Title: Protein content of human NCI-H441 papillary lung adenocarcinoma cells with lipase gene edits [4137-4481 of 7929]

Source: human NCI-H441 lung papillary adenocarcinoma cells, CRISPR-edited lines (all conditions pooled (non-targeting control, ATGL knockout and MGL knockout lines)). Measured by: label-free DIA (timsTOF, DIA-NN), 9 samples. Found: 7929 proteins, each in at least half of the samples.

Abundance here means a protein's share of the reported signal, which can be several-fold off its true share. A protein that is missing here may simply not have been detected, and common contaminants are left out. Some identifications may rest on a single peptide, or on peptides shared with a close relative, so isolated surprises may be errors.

- COIL [P38432] | 26 ppm
- HINT3 [Q9NQE9] | 26 ppm
- PROM2 [Q8N271] | 26 ppm
- ORC4 [O43929] | 26 ppm
- MTMR6 [Q9Y217] | 26 ppm
- TADA2B [Q86TJ2] | 26 ppm
- MTIF2 [P46199] | 26 ppm
- EXT1 [Q16394] | 26 ppm
- SLMAP [Q14BN4] | 26 ppm
- TCHH [Q07283] | 26 ppm
- MEAF6 [Q9HAF1] | 26 ppm
- RCE1 [Q9Y256] | 26 ppm
- UBE2G2 [P60604] | 26 ppm
- DNAAF10 [Q96MX6] | 26 ppm
- PDF [Q9HBH1] | 26 ppm
- PEX6 [Q13608] | 26 ppm
- GTPBP8 [Q8N3Z3] | 26 ppm
- DTX3L [Q8TDB6] | 26 ppm
- PODXL [O00592] | 26 ppm
- NLRX1 [Q86UT6] | 26 ppm
- TERF2IP [Q9NYB0] | 26 ppm
- PLA2G4A [P47712] | 26 ppm
- AMDHD2 [Q9Y303] | 26 ppm
- RGS3 [P49796] | 26 ppm
- CIAO3 [Q9H6Q4] | 26 ppm
- ASDURF [L0R819] | 26 ppm
- NIPBL [Q6KC79] | 26 ppm
- TUBB4A [P04350] | 26 ppm
- FXN [Q16595] | 26 ppm
- NT5C3B [Q969T7] | 26 ppm
- EOGT [Q5NDL2] | 26 ppm
- LMCD1 [Q9NZU5] | 26 ppm
- ORC2 [Q13416] | 26 ppm
- NUP58 [Q9BVL2] | 26 ppm
- RB1 [P06400] | 26 ppm
- MTNAP1 [Q9BSJ5] | 26 ppm
- NAT14 [Q8WUY8] | 26 ppm
- SGTB [Q96EQ0] | 26 ppm
- AHDC1 [Q5TGY3] | 26 ppm
- PIPSL [A2A3N6] | 26 ppm, seen in 7 of 9
- PARP14 [Q460N5] | 26 ppm
- R3HCC1 [Q9Y3T6] | 26 ppm
- AKAP8 [O43823] | 26 ppm
- NFKBIE [O00221] | 26 ppm
- SVIP [Q8NHG7] | 26 ppm
- FAM177A1 [Q8N128] | 26 ppm
- SPTBN2 [O15020] | 26 ppm
- KPNA1 [P52294] | 26 ppm
- RNF7 [Q9UBF6] | 26 ppm
- KITLG [P21583] | 26 ppm
- C15orf40 [Q8WUR7] | 26 ppm
- PANK4 [Q9NVE7] | 26 ppm
- SIPA1L1 [O43166] | 26 ppm
- SDHC [Q99643] | 26 ppm
- PATJ [Q8NI35] | 26 ppm
- SDR16C5 [Q8N3Y7] | 26 ppm
- SUPT4H1 [P63272] | 26 ppm
- POU2F1 [P14859] | 26 ppm
- SIX4 [Q9UIU6] | 26 ppm
- YIF1A [O95070] | 26 ppm
- MPDU1 [O75352] | 26 ppm
- PNISR [Q8TF01] | 26 ppm
- CTHRC1 [Q96CG8] | 25 ppm
- CCDC71L [Q8N9Z2] | 25 ppm
- TAB2 [Q9NYJ8] | 25 ppm
- BICD2 [Q8TD16] | 25 ppm
- CRBN [Q96SW2] | 25 ppm
- RPP30 [P78346] | 25 ppm
- PRKAB1 [Q9Y478] | 25 ppm
- ANKRD17 [O75179] | 25 ppm
- IDH3G [P51553] | 25 ppm
- VPS36 [Q86VN1] | 25 ppm
- GET1 [O00258] | 25 ppm
- AVEN [Q9NQS1] | 25 ppm
- METTL9 [Q9H1A3] | 25 ppm
- KIAA1217 [Q5T5P2] | 25 ppm
- SRPX2 [O60687] | 25 ppm
- MCTP2 [Q6DN12] | 25 ppm
- SAV1 [Q9H4B6] | 25 ppm
- TMX2 [Q9Y320] | 25 ppm
- TUBGCP3 [Q96CW5] | 25 ppm
- LRRK1 [Q38SD2] | 25 ppm, seen in 7 of 9
- RAF1 [P04049] | 25 ppm
- XPO5 [Q9HAV4] | 25 ppm
- TDP2 [O95551] | 25 ppm
- MAGI1 [Q96QZ7] | 25 ppm
- DMAC2L [Q99766] | 25 ppm
- ANKS1A [Q92625] | 25 ppm
- MANSC4 [A6NHS7] | 25 ppm
- FASTKD5 [Q7L8L6] | 25 ppm
- GSE1 [Q14687] | 25 ppm
- VPS37C [A5D8V6] | 25 ppm
- MCL1 [Q07820] | 25 ppm
- PCDH1 [Q08174] | 25 ppm
- ALKBH4 [Q9NXW9] | 25 ppm
- VMA22 [Q96NT0] | 25 ppm
- LCK [P06239] | 25 ppm
- RIOX2 [Q8IUF8] | 25 ppm
- CLDN7 [O95471] | 25 ppm
- ACOX3 [O15254] | 25 ppm
- SMDT1 [Q9H4I9] | 25 ppm
- TCF25 [Q9BQ70] | 25 ppm
- TIMM10 [P62072] | 25 ppm
- COA7 [Q96BR5] | 25 ppm
- PIP5K1A [Q99755] | 25 ppm
- WASHC2A [Q641Q2] | 25 ppm
- EXOG [Q9Y2C4] | 25 ppm
- NEK6 [Q9HC98] | 25 ppm
- ARHGAP8 [P85298] | 25 ppm
- URM1 [Q9BTM9] | 25 ppm, seen in 7 of 9
- MMTAG2 [Q9BU76] | 25 ppm
- ARHGAP5 [Q13017] | 25 ppm
- TNFAIP2 [Q03169] | 25 ppm
- SNIP1 [Q8TAD8] | 25 ppm
- ITPKC [Q96DU7] | 25 ppm
- XPO6 [Q96QU8] | 25 ppm
- FNBP4 [Q8N3X1] | 25 ppm
- MAN1B1 [Q9UKM7] | 25 ppm
- TACO1 [Q9BSH4] | 25 ppm
- USP40 [Q9NVE5] | 25 ppm
- ACYP1 [P07311] | 25 ppm
- TFIP11 [Q9UBB9] | 25 ppm
- SNTB2 [Q13425] | 25 ppm
- NIP7 [Q9Y221] | 25 ppm
- KNOP1 [Q1ED39] | 25 ppm
- SFT2D2 [O95562] | 25 ppm
- MED17 [Q9NVC6] | 25 ppm
- CDKN2AIP [Q9NXV6] | 25 ppm
- EDC3 [Q96F86] | 25 ppm
- CADM1 [Q9BY67] | 25 ppm
- MRPS14 [O60783] | 25 ppm
- TXNL4A [P83876] | 25 ppm
- FGD6 [Q6ZV73] | 25 ppm
- GSTCD [Q8NEC7] | 25 ppm
- SUGP1 [Q8IWZ8] | 25 ppm
- APOBEC3C [Q9NRW3] | 25 ppm
- PPIL4 [Q8WUA2] | 25 ppm
- AP3M2 [P53677] | 25 ppm
- RASAL2 [Q9UJF2] | 25 ppm
- KLC4 [Q9NSK0] | 25 ppm
- MFGE8 [Q08431] | 25 ppm
- INTS3 [Q68E01] | 25 ppm
- ARHGAP10 [A1A4S6] | 25 ppm
- DDR1 [Q08345] | 25 ppm
- SCOC [Q9UIL1] | 25 ppm
- SSBP3 [Q9BWW4] | 24 ppm
- RNF14 [Q9UBS8] | 24 ppm
- MRPS21 [P82921] | 24 ppm
- CCDC9 [Q9Y3X0] | 24 ppm
- ZNG1B [Q8IUF1] | 24 ppm
- TRAPPC9 [Q96Q05] | 24 ppm
- UTP3 [Q9NQZ2] | 24 ppm
- SLC39A10 [Q9ULF5] | 24 ppm
- MED23 [Q9ULK4] | 24 ppm
- STRIP1 [Q5VSL9] | 24 ppm
- GRN [P28799] | 24 ppm
- MTFR1L [Q9H019] | 24 ppm
- DPP7 [Q9UHL4] | 24 ppm
- SMG9 [Q9H0W8] | 24 ppm
- AGPAT5 [Q9NUQ2] | 24 ppm
- CXCL17 [Q6UXB2] | 24 ppm
- COMMD3 [Q9UBI1] | 24 ppm
- OXR1 [Q8N573] | 24 ppm
- GTF2H2/GTF2H2C [Q13888] | 24 ppm
- CRTC2 [Q53ET0] | 24 ppm
- DGKE [P52429] | 24 ppm
- IGFBP3 [P17936] | 24 ppm
- LXN [Q9BS40] | 24 ppm
- NT5DC2 [Q9H857] | 24 ppm
- NSMCE2 [Q96MF7] | 24 ppm
- LYRM4 [Q9HD34] | 24 ppm
- RALGAPB [Q86X10] | 24 ppm
- ECT2 [Q9H8V3] | 24 ppm
- MTERF3 [Q96E29] | 24 ppm
- L1RE1 [Q9UN81] | 24 ppm
- ARHGEF18 [Q6ZSZ5] | 24 ppm
- DENND10 [Q8TCE6] | 24 ppm
- ELMOD2 [Q8IZ81] | 24 ppm
- EEFSEC [P57772] | 24 ppm
- IRS1 [P35568] | 24 ppm
- FZD6 [O60353] | 24 ppm
- SLC12A9 [Q9BXP2] | 24 ppm
- TTC19 [Q6DKK2] | 24 ppm
- SMG8 [Q8ND04] | 24 ppm
- TMEM186 [Q96B77] | 24 ppm, seen in 7 of 9
- PUS3 [Q9BZE2] | 24 ppm
- MPHOSPH8 [Q99549] | 24 ppm
- PRORP [O15091] | 24 ppm
- NCBP3 [Q53F19] | 24 ppm
- TMEM245 [Q9H330] | 24 ppm
- UTP6 [Q9NYH9] | 24 ppm
- RAI14 [Q9P0K7] | 24 ppm
- DNAJB12 [Q9NXW2] | 24 ppm
- PRKAR2B [P31323] | 24 ppm
- TNPO2 [O14787] | 24 ppm
- APOBEC3B [Q9UH17] | 24 ppm
- GALNS [P34059] | 24 ppm
- SCFD2 [Q8WU76] | 24 ppm
- ATP6V0A2 [Q9Y487] | 24 ppm
- NPEPL1 [Q8NDH3] | 24 ppm
- PURB [Q96QR8] | 24 ppm
- GPATCH11 [Q8N954] | 24 ppm
- PLAU [P00749] | 24 ppm
- FPGT [O14772] | 24 ppm
- FNDC3A [Q9Y2H6] | 24 ppm
- MAPKAPK2 [P49137] | 24 ppm
- TSPAN6 [O43657] | 24 ppm
- FKBP11 [Q9NYL4] | 24 ppm
- CETN2 [P41208] | 24 ppm
- ATF6B [Q99941] | 24 ppm
- NSMCE1 [Q8WV22] | 24 ppm
- DDX20 [Q9UHI6] | 24 ppm
- FADS1 [O60427] | 24 ppm
- GPAT3 [Q53EU6] | 24 ppm
- ARMC8 [Q8IUR7] | 24 ppm
- IRF2BP1 [Q8IU81] | 24 ppm
- NFKB2 [Q00653] | 24 ppm
- HFE [Q30201] | 24 ppm
- KATNA1 [O75449] | 24 ppm
- SEL1L3 [Q68CR1] | 24 ppm
- VPS53 [Q5VIR6] | 24 ppm
- SUGP2 [Q8IX01] | 24 ppm
- INTS13 [Q9NVM9] | 24 ppm
- METTL2B [Q6P1Q9] | 24 ppm
- BTBD2 [Q9BX70] | 24 ppm
- STK38 [Q15208] | 24 ppm
- NSD2 [O96028] | 24 ppm
- FXR2 [P51116] | 23 ppm
- DNM3 [Q9UQ16] | 23 ppm, seen in 7 of 9
- GALNT1 [Q10472] | 23 ppm
- NEDD4 [P46934] | 23 ppm
- TAOK1 [Q7L7X3] | 23 ppm
- PCBP3 [P57721] | 23 ppm
- SLC12A6 [Q9UHW9] | 23 ppm
- ELOVL7 [A1L3X0] | 23 ppm, seen in 8 of 9
- SEPTIN6 [Q14141] | 23 ppm
- NSUN6 [Q8TEA1] | 23 ppm
- TSEN15 [Q8WW01] | 23 ppm
- KIF3B [O15066] | 23 ppm
- EHMT2 [Q96KQ7] | 23 ppm
- ARMC6 [Q6NXE6] | 23 ppm
- HDAC6 [Q9UBN7] | 23 ppm
- CAPN8 [A6NHC0] | 23 ppm
- RMND1 [Q9NWS8] | 23 ppm
- NCKIPSD [Q9NZQ3] | 23 ppm
- PCIF1 [Q9H4Z3] | 23 ppm
- TBCEL [Q5QJ74] | 23 ppm
- SDHAF2 [Q9NX18] | 23 ppm
- CDC27 [P30260] | 23 ppm
- THAP12 [O43422] | 23 ppm
- VASN [Q6EMK4] | 23 ppm
- KRI1 [Q8N9T8] | 23 ppm
- ADO [Q96SZ5] | 23 ppm
- RCC1L [Q96I51] | 23 ppm
- GSTM1 [P09488] | 23 ppm
- MTX3 [Q5HYI7] | 23 ppm
- MBD3 [O95983] | 23 ppm
- SLC11A2 [P49281] | 23 ppm
- ALG2 [Q9H553] | 23 ppm
- PPAN [Q9NQ55] | 23 ppm
- UNC93B1 [Q9H1C4] | 23 ppm
- XPC [Q01831] | 23 ppm
- LMBRD1 [Q9NUN5] | 23 ppm
- SPG7 [Q9UQ90] | 23 ppm
- KIAA1671 [Q9BY89] | 23 ppm
- ZNF800 [Q2TB10] | 23 ppm
- LPA [P08519] | 23 ppm, seen in 6 of 9
- FN1 [P02751] | 23 ppm
- DHX34 [Q14147] | 23 ppm
- SLC5A3 [P53794] | 23 ppm
- CCDC86 [Q9H6F5] | 23 ppm
- LAMB2 [P55268] | 23 ppm
- TYMP [P19971] | 23 ppm
- NFXL1 [Q6ZNB6] | 23 ppm
- NR2F6 [P10588] | 23 ppm
- TBC1D2B [Q9UPU7] | 23 ppm
- REEP3 [Q6NUK4] | 23 ppm
- SEC14L1 [Q92503] | 23 ppm
- MICAL2 [O94851] | 23 ppm
- FCF1 [Q9Y324] | 23 ppm
- GNB1L [Q9BYB4] | 23 ppm
- SYNJ1 [O43426] | 23 ppm
- EXOSC3 [Q9NQT5] | 23 ppm
- SLC43A3 [Q8NBI5] | 23 ppm, seen in 8 of 9
- BRAP [Q7Z569] | 23 ppm
- PPFIBP1 [Q86W92] | 23 ppm
- CLCN3 [P51790] | 23 ppm
- NDUFAF7 [Q7L592] | 23 ppm
- SNX15 [Q9NRS6] | 23 ppm
- AKR7A3 [O95154] | 23 ppm
- ADAM28 [Q9UKQ2] | 23 ppm
- KDM5C [P41229] | 23 ppm
- RALGPS2 [Q86X27] | 23 ppm
- CHEK2 [O96017] | 23 ppm
- GDAP1 [Q8TB36] | 23 ppm
- MRPL35 [Q9NZE8] | 23 ppm
- TOP3A [Q13472] | 23 ppm
- FOXRED1 [Q96CU9] | 23 ppm
- STX18 [Q9P2W9] | 23 ppm
- ELF2 [Q15723] | 23 ppm
- IRS2 [Q9Y4H2] | 23 ppm
- SRGAP2 [O75044] | 22 ppm
- PRKCH [P24723] | 22 ppm
- TXNRD2 [Q9NNW7] | 22 ppm
- PRPF38B [Q5VTL8] | 22 ppm
- PPP1R2 [P41236] | 22 ppm
- AFTPH [Q6ULP2] | 22 ppm
- RAB6D/RAB6C [Q53S08] | 22 ppm
- RBPJ [Q06330] | 22 ppm
- TMEM41B [Q5BJD5] | 22 ppm
- ANO10 [Q9NW15] | 22 ppm
- TTC5 [Q8N0Z6] | 22 ppm
- ADPGK [Q9BRR6] | 22 ppm
- MPZL1 [O95297] | 22 ppm
- ANKRD27 [Q96NW4] | 22 ppm
- CPTP [Q5TA50] | 22 ppm
- GRAMD2B [Q96HH9] | 22 ppm
- SMAD4 [Q13485] | 22 ppm
- PI4K2B [Q8TCG2] | 22 ppm
- ZFC3H1 [O60293] | 22 ppm
- DRAP1 [Q14919] | 22 ppm
- TMEM45B [Q96B21] | 22 ppm
- NCAPH2 [Q6IBW4] | 22 ppm
- TSEN54 [Q7Z6J9] | 22 ppm
- PNPLA6 [Q8IY17] | 22 ppm
- CAPN7 [Q9Y6W3] | 22 ppm
- CDC34 [P49427] | 22 ppm
- SAP130 [Q9H0E3] | 22 ppm
- SLC6A6 [P31641] | 22 ppm
- UBTD2 [Q8WUN7] | 22 ppm
- WIZ [O95785] | 22 ppm
- PRR3 [P79522] | 22 ppm
- GRB7 [Q14451] | 22 ppm
- CEP131 [Q9UPN4] | 22 ppm
- RNF2 [Q99496] | 22 ppm
- TMEM63B [Q5T3F8] | 22 ppm
- CHTF18 [Q8WVB6] | 22 ppm
- AP1S3 [Q96PC3] | 22 ppm
- MAIP1 [Q8WWC4] | 22 ppm
- MSH3 [P20585] | 22 ppm
- DPCD [Q9BVM2] | 22 ppm
- HIF1AN [Q9NWT6] | 22 ppm
- TXLNG [Q9NUQ3] | 22 ppm
- PHKA1 [P46020] | 22 ppm
- B3GALT6 [Q96L58] | 22 ppm